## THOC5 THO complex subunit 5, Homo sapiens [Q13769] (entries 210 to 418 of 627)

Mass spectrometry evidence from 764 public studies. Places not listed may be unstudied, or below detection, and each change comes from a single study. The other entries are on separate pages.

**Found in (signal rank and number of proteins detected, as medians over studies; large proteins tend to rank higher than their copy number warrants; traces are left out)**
* SU.86.86 cells  #2700 of 7900 (1 study)
* BE(2)-C cells  #2600 of 7400 (1 study)
* OCI-AML3 cells  #2000 of 4300 (3 studies, 840 to 2700)
* HepG2 cells  #2400 of 6400 (18 studies, middle half 2200 to 3100)
* RMG-1 cells  #1500 of 2500 (1 study)
* Mono-Mac-6 cells  #2400 of 6000 (1 study)
* Calu-3 cells (Homo sapiens with Severe acute respiratory syndrome coronavirus 2)  #2600 of 7400 (4 studies, 1700 to 3300)
* MDA-MB-231-LM2 cells  #2300 of 5600 (1 study)
* THP-1 macrophages  #2200 of 4900 (7 studies, 1400 to 3500)
* breast  #2400 of 5900 (1 study)
* MFM223 and MDA-MB-231 cells  #2600 of 6900 (1 study)
* MRC-5 cells  #2400 of 5900 (1 study)
* ERα-CALUX cells  #2100 of 4700 (1 study)
* MM6 cells  #2400 of 5900 (1 study)
* hematopoietic stem cells  #1800 of 3500 (1 study)
* Panc-1 cells  #2500 of 6600 (5 studies, 920 to 3300)
* iPSC-derived cardiomyocytes  #2500 of 6400 (4 studies, 1700 to 4400)
* lymphoma cell lines  #3000 of 9100 (1 study)
* NB1 cells  #2900 of 8300 (2 studies, 1800 to 3900)
* AMO-1 cells  #2300 of 5300 (1 study)
* HEL cells  #2300 of 5500 (1 study)
* leukemic stem/progenitor cells  #2800 of 7800 (1 study)
* CD8+ CAR-T cells  #2500 of 6400 (1 study)
* A549-ACE2 cells (Homo sapiens with Severe acute respiratory syndrome coronavirus 2)  #2400 of 5700 (3 studies, 1700 to 2400)
* A549 cells  #2600 of 6500 (23 studies, middle half 2100 to 3200)
* CCRF-CEM cells  #1900 of 3600 (1 study)
* HEK293T cells  #2400 of 5700 (34 studies, middle half 1800 to 2700)
* SW48 cells  #1900 of 3400 (1 study)
* GP2d cells  #2500 of 6200 (1 study)
* MM.1S cells  #2400 of 5600 (8 studies, middle half 2300 to 2600)
* cerebral organoids  #2700 of 6800 (5 studies, 2000 to 3400)
* prostate cancer organoids  #2700 of 7100 (1 study)
* colorectal cancer organoids  #2600 of 6200 (3 studies, 1800 to 3100)
* colon organoids  #2800 of 7500 (1 study)
* intestinal epithelial cell monolayers  #2400 of 5500 (1 study)
* tumor  #2600 of 6200 (1 study)
* HD-MB03 cells  #2200 of 4300 (2 studies, 1700 to 2600)
* HFFF2 cells (Homo sapiens with Human betaherpesvirus 5)  #2700 of 6800 (1 study)
* U2OS cells  #2700 of 6500 (12 studies, middle half 2200 to 3600)
* KARPAS-45 cells  #1900 of 3400 (1 study)
* U-87 MG cells  #2800 of 7400 (3 studies, 1300 to 3100)
* HCT116 cells  #2700 of 6700 (19 studies, middle half 2500 to 3400)
* imBMEP-A cells  #2000 of 3500 (1 study)
* Huh1 cells  #2500 of 5900 (2 studies, 2000 to 3100)
* CD3+ T cells  #1800 of 3100 (1 study)
* LOUCY cells  #2000 of 3600 (1 study)
* HPB-ALL cells  #1900 of 3200 (1 study)
* T47D cells  #2500 of 5600 (3 studies, 2000 to 2700)
* LS174T cells  #2300 of 4700 (2 studies)
* OECM-1 cells  #2700 of 6700 (1 study)
* granulosa cells  #2400 of 5200 (2 studies, 2300 to 2500)
* AML cells  #2600 of 5800 (4 studies, 2300 to 4000)
* NLF cells  #2000 of 3600 (1 study)
* QBI-293 cells  #2800 of 7000 (1 study)
* A549-ACE2 cells (Homo sapiens with Severe acute respiratory syndrome-related coronavirus)  #2600 of 5700 (1 study)
* HEK293 Flp-In cells  #3100 of 8400 (1 study)
* C-28/I2 cells  #2100 of 3800 (1 study)
* conventional CD4+ T cells  #1800 of 3000 (1 study)
* MEG-01 cells  #2900 of 7300 (2 studies, 2300 to 3500)
* MV4-11 cells  #2800 of 6700 (5 studies, 1700 to 3500)
* neural progenitor cells  #2900 of 7300 (3 studies, 2000 to 3100)
* A549-hACE2 cells (Homo sapiens with Severe acute respiratory syndrome coronavirus 2)  #2800 of 6700 (1 study)
* A549-hACE2 cells  #2800 of 6700 (1 study)
* MCF10A cells  #2900 of 7200 (5 studies, 2300 to 4200)
* HaCaT cells  #2900 of 7100 (4 studies, 1600 to 4000)
* cancer-associated fibroblasts  #2800 of 6700 (2 studies, 2300 to 3300)
* organotypic epidermis  #2800 of 6700 (1 study)
* A549-ACE2 cells  #2600 of 5700 (3 studies, 1700 to 2700)
* U251 cells  #2800 of 6600 (2 studies, 2400 to 3200)
* melanoma  #3000 of 7400 (2 studies, 2800 to 3100)
* Ishikawa cells  #2900 of 6800 (1 study)
* HSB-2 cells  #2000 of 3300 (1 study)
* naive pluripotent stem cells  #2300 of 4300 (1 study)
* astrocytes (Homo sapiens with Human immunodeficiency virus 1 with Severe acute respiratory syndrome coronavirus 2)  #2600 of 5600 (1 study)
* PC-3 cells  #2800 of 6600 (8 studies, middle half 2600 to 3300)
* endothelial colony forming cells  #3200 of 8300 (1 study)
* HK-2 cells (Homo sapiens with Severe acute respiratory syndrome coronavirus 2)  #2300 of 4300 (1 study)
* induced regulatory T cells  #2100 of 3500 (1 study)
* BLM cells  #3100 of 7700 (1 study)
* HFFF-TERT fibroblasts  #2900 of 6900 (2 studies, 2200 to 3600)
* 22Rv1 cells  #2700 of 6000 (5 studies, 1300 to 3000)
* HSMM-C3 cells  #2300 of 4100 (1 study)
* HPAF-II cells  #2500 of 4900 (1 study)
* pluripotent stem cells  #2700 of 5600 (1 study)
* H441 cells  #3100 of 7600 (3 studies, 1500 to 3500)
* A549 cells (Homo sapiens with Influenza B virus)  #2600 of 5300 (1 study)
* A2780 cells  #3100 of 7600 (2 studies, 2700 to 3400)
* SiHa cells (Homo sapiens with Human papillomavirus type 16)  #2200 of 3900 (1 study)
* MelJuSo cells  #2500 of 5000 (2 studies, 2000 to 3100)
* PEER cells  #2100 of 3400 (1 study)
* HFFF-TERT fibroblasts (Homo sapiens with Vaccinia virus)  #3000 of 6900 (2 studies, 2300 to 3700)
* HMC3 cells  #3200 of 8100 (2 studies, 3100 to 3400)
* trophectoderm-like cells  #3300 of 8600 (1 study)
* pancreatic duct-like organoids  #2600 of 5200 (2 studies, 2500 to 2600)
* chronic lymphocytic leukemia cells  #2200 of 3600 (2 studies, 1500 to 2800)
* DLD-1 cells  #2500 of 4600 (7 studies, 1300 to 3400)
* A375 cells  #2800 of 6000 (12 studies, middle half 2500 to 3100)
* NBL-S cells  #2300 of 3900 (1 study)
* NCI-H2030 cells  #2700 of 5600 (2 studies, 2100 to 3300)
* breast tumor  #2500 of 4600 (3 studies, 1500 to 4600)
* lung tumor  #3000 of 6800 (2 studies, 2600 to 3300)
* germinal vesicle oocytes  #2800 of 6000 (1 study)
* iPSC-derived cardiomyocyte differentiation culture  #2400 of 4400 (1 study)
* skin tumor  #2900 of 6500 (1 study)
* cardiac organoids  #2900 of 6600 (1 study)
* iPS cells  #3100 of 7100 (2 studies, 2500 to 3700)
* NCI-H1975 cells  #3200 of 7900 (1 study)
* transplanted colon organoids  #2500 of 4700 (1 study)
* MOLT-16 cells  #2100 of 3400 (1 study)
* astrocytes  #2700 of 5600 (1 study)
* HepAD38 cells  #2400 of 4400 (1 study)
* astrocytes (Homo sapiens with Severe acute respiratory syndrome coronavirus 2)  #2800 of 5600 (1 study)
* regulatory T cells  #2100 of 3100 (1 study)
* CHME3 cells  #2300 of 3800 (1 study)
* pericytes  #3000 of 6500 (1 study)
* glioma stem cells  #3400 of 8500 (2 studies, 1900 to 4900)
* A375R cells  #2800 of 5600 (1 study)
* midbrain organoids  #2900 of 6300 (1 study)
* H4 cells  #2700 of 5100 (1 study)
* mesenchymal stem cells  #3100 of 6900 (2 studies, 2800 to 3400)
* LS1034 cells  #3300 of 7900 (1 study)
* CD34+ bone marrow cells  #2400 of 4100 (1 study)
* SK-N-BE(2) cells  #3100 of 6600 (2 studies, 1800 to 4300)
* enteroids  #3000 of 6300 (1 study)
* PEO1 cells  #3000 of 6300 (1 study)
* brain endothelial cells  #3500 of 8500 (1 study)
* frontal lobe  #2100 of 3000 (1 study)
* nasal mucosa  #2400 of 4000 (1 study)
* retinal pigment epithelium  #3200 of 7100 (1 study)
* LPS141 cells  #3100 of 6600 (1 study)
* lentoid bodies  #3600 of 8700 (1 study)
* N/TERT keratinocytes  #2600 of 4700 (1 study)
* 143B cells  #2600 of 4500 (1 study)
* intracellular in epithelial cells (Pseudomonas aeruginosa with Homo sapiens)  #2500 of 4200 (1 study)
* liver sinusoidal endothelial cells  #3200 of 6800 (1 study)
* induced neurons  #3300 of 7600 (3 studies, 1800 to 3400)
* activated CD4+ T cells  #2200 of 3400 (1 study)
* SK-BR-3 cells  #2900 of 5600 (1 study)
* AC16 cells  #3100 of 6500 (2 studies, 2400 to 3700)
* SK-N-BE(2)-C cells  #2600 of 4700 (1 study)
* iPSC-derived neurons  #3500 of 8100 (3 studies, 2200 to 4800)
* pericytes (Homo sapiens with Human immunodeficiency virus 1 with Severe acute respiratory syndrome coronavirus 2)  #3100 of 6500 (1 study)
* bone marrow plasma cells  #3000 of 5900 (1 study)
* Flp-In T-REx 293 cells  #3500 of 8300 (1 study)
* Huh7 xenograft tumor (Homo sapiens with Mus musculus)  #2600 of 4400 (1 study)
* Burkitt lymphoma tumor  #2700 of 4900 (1 study)
* NIH:OVCAR-3 cells  #2700 of 4900 (1 study)
* SUP-T1 cells  #2200 of 3100 (1 study)
* SW1463 cells  #3600 of 8600 (1 study)
* iPSC-derived astrocytes  #3200 of 6900 (3 studies, 2400 to 3600)
* medulloblastoma  #3400 of 7700 (2 studies, 3100 to 3700)
* pericytes (Homo sapiens with Severe acute respiratory syndrome coronavirus 2)  #3200 of 6500 (1 study)
* IMR-32 cells  #2200 of 3200 (1 study)
* pancreas  #3100 of 6200 (1 study)
* MO3.13 cells  #2200 of 3200 (1 study)
* HPAC cells  #3100 of 6100 (1 study)
* SK-MEL-147 cells  #3500 of 8000 (1 study)
* skin fibroblasts  #3000 of 5700 (3 studies, 2000 to 4800)
* KM12 cells  #2900 of 5500 (2 studies, 2400 to 3400)
* iPSC-derived podocytes  #2300 of 3400 (1 study)
* SK-MEL-239 cells  #2700 of 4700 (1 study)
* low-grade serous ovarian carcinoma cell lines  #2900 of 5500 (1 study)
* PNT1A cells  #2900 of 5300 (1 study)
* HPNE cells  #2800 of 4900 (1 study)
* metastatic pancreatic ductal adenocarcinoma tumor  #3400 of 7000 (1 study)
* OV81.2 cells  #3400 of 7200 (1 study)
* Caki-1 cells  #2300 of 3400 (1 study)
* valve interstitial cells  #3500 of 7600 (1 study)
* tumor pericytes  #3000 of 5600 (1 study)
* WM239A cells  #3400 of 7200 (1 study)
* HFFF-TERT fibroblasts (Homo sapiens with human cytomegalovirus)  #3100 of 5800 (1 study)
* Panc 10.05 cells  #3000 of 5500 (1 study)
* GSC456 glioblastoma stem cells  #3400 of 7000 (1 study)
* SK-MEL-2 cells  #3300 of 6600 (1 study)
* Mast97 cells  #3800 of 8700 (1 study)
* trophoblast stem cells  #3000 of 5200 (2 studies, 2800 to 3100)
* aortic endothelial cells  #3800 of 8600 (1 study)
* mammary epithelial and breast cancer cell lines  #2700 of 4300 (1 study)
* NT2-D1 cells  #2900 of 4800 (1 study)
* medulloblastoma tumor  #3800 of 8300 (1 study)
* neuroblastoma cells  #2600 of 3800 (1 study)
* AC16 cells (Homo sapiens with Severe acute respiratory syndrome coronavirus 2)  #2800 of 4400 (1 study)
* urothelial tumoroids  #2600 of 3800 (1 study)
* MAST109 cells  #3900 of 8700 (1 study)
* kidney endothelial cells  #3900 of 8500 (1 study)
* lung adenocarcinoma cells  #3500 of 7100 (2 studies, 1800 to 5300)
* urothelial tumor cells  #2600 of 3700 (1 study)
* iPSC-derived endothelial cells  #3500 of 6700 (1 study)
* NCI-H292 cells  #3300 of 6000 (1 study)
* lung endothelial cells  #3900 of 8500 (1 study)
* KCNR cells  #4000 of 8700 (1 study)
* A-498 cells  #3700 of 7400 (1 study)
* lung  #4200 of 9800 (2 studies, 4100 to 4300)
* CaOV3 cells  #3000 of 5000 (1 study)
* iPSC-derived myoblasts  #3300 of 5700 (1 study)
* SNU-387 cells  #3400 of 6300 (2 studies, 2800 to 4100)
* HUVEC  #3700 of 7500 (4 studies, 3400 to 4200)
* SW1990 cells  #3600 of 7000 (1 study)
* induced hepatocytes  #3300 of 5900 (1 study)
* luminal progenitor cells  #3300 of 5800 (1 study)
* OKF6/TERT1 cells  #2800 of 4100 (1 study)
* MD55A3 cells  #3800 of 7700 (1 study)
* HUVEC-CS cells  #3400 of 5900 (1 study)
* iPSC-derived midbrain progenitor cells  #3600 of 6700 (1 study)
* BT40 cells  #3000 of 4600 (1 study)
* bladder cancer cell lines  #3100 of 4900 (1 study)
* liver endothelial cells  #4100 of 8400 (1 study)
* ovarian tumor  #3800 of 7300 (3 studies, 3500 to 4300)
* Capan-2 cells  #3100 of 4900 (1 study)